## CL 80:15

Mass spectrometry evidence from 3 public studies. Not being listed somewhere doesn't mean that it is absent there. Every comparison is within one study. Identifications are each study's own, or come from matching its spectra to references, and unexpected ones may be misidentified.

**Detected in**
* skeletal muscle (Mus musculus)	1 study
* heart (Mus musculus)	1 study

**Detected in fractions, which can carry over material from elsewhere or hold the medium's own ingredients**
* gastrocnemius muscle, mitochondria (Rattus norvegicus)	1 study